== MSN – Moesin in Bos taurus ==

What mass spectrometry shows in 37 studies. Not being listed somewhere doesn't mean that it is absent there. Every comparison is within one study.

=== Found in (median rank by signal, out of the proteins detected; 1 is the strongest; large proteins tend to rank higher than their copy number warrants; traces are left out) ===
- endometrial epithelial cells | #18 of 1700 (1 study)
- peripheral blood lymphocytes | #31 of 1900 (1 study)
- MDBK cells | #46 of 3100 (1 study)
- MDBK cells (Bos taurus with Caprine alphaherpesvirus 1) | #55 of 3100 (1 study)
- myoblasts | #91 of 4800 (1 study)
- 4-6 cell embryo | #55 of 1600 (1 study)
- blastocyst | #68 of 2200 (2 studies, 53 to 84)
- embryo | #75 of 1700 (1 study)
- arcuate nucleus | #120 of 4300 (1 study)
- soft palate epithelial cells (Bos taurus with Foot-and-mouth disease virus) | #90 of 2400 (1 study)
- milk somatic cells | #78 of 1500 (1 study)
- 8-12 cell embryo | #93 of 1600 (1 study)
- rumen epithelium | #170 of 3000 (1 study)
- granulosa cells | #220 of 4100 (1 study)
- testis | #240 of 4400 (1 study)
- kidney | #300 of 5200 (1 study)
- corpus luteum | #180 of 1700 (1 study)
- submandibular gland | #250 of 3100 (1 study)
- anterior pituitary | #320 of 3800 (1 study)
- blood serum | #110 of 400 (1 study)
- oocytes | #220 of 700 (2 studies, 120 to 320)
- foodcrust | #140 of 230 (1 study)
- milk | #220 of 410 (2 studies, 180 to 250)
- rumen wall | #350 of 560 (1 study)
- sperm | #610 of 1700 (1 study)
- cumulus cells | #860 of 2100 (1 study)
- Brie cheese (microbial community with Bos taurus) | #730 of 1400 (1 study)

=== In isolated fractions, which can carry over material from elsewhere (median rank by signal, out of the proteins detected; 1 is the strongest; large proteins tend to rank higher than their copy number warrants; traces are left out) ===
- BL20 cells, extracellular vesicles (Bos taurus with Theileria annulata) | #22 of 810 (1 study)
- fetal bovine serum, small extracellular vesicles | #100 of 800 (1 study)
- articular cartilage, culture medium | #79 of 470 (1 study)
- bone, guanidine HCl extract | #94 of 620 (1 study)
- uterine fluid, extracellular vesicles | #180 of 1600 (2 studies, 160 to 190)
- bone, hydroxylamine extract of residue | #83 of 290 (1 study)
- blood serum, filter-retained particles | #160 of 1100 (1 study)
- milk, extracellular vesicles | #120 of 500 (1 study)
- heart, mitochondria | #540 of 3500 (1 study)
- ovarian cortex, decellularized extracellular matrix | #440 of 1900 (1 study)
- ovarian medulla, decellularized extracellular matrix | #480 of 2200 (1 study)
- oviduct, decellularized extracellular matrix | #500 of 2500 (1 study)
- endometrium, decellularized extracellular matrix | #560 of 1900 (1 study)

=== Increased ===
- dexamethasone vs untreated, in culture medium of knee articular cartilage explants from 1-2-week-old calves: 1.6-fold (n=3)

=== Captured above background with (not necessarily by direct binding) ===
- anti-alpha4s pull-down vs OX8 control antibody pull-down, in immunoprecipitates from bovine testis: 3.1-fold (n=4)